BT_0484 SusD homolog, Bacteroides thetaiotaomicron

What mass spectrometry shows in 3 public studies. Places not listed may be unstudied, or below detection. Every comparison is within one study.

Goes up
Bacteroides thetaiotaomicron VPI-5482 cultures in minimal medium | egg-white protein vs glucose as sole carbon source | quantified only in Egg white (n=3)
Bacteroides thetaiotaomicron VPI-5482 cultures in minimal medium | mucin vs glucose as sole carbon source | quantified only in Mucin (n=3)
Bacteroides thetaiotaomicron VPI-5482 cultures in minimal medium | soy protein vs glucose as sole carbon source | quantified only in Soy protein (n=3)
Bacteroides thetaiotaomicron VPI-5482 cultures in minimal medium | egg-white protein vs yeast protein as sole carbon source | 3x (n=4)
outer membrane vesicles from cultures of Bacteroides thetaiotaomicron VPI-5482 | glucose-6-phosphate dehydrogenase (BT1221) deletion vs wild type | 2.1x (n=5)
whole cells of Bacteroides thetaiotaomicron VPI-5482 | rokA (glucokinase) deletion vs wild type | 3.5x (n=5)
whole cells of Bacteroides thetaiotaomicron VPI-5482 | rokA deletion in ppGpp0 background vs ppGpp0 alone | 5.2x (n=6)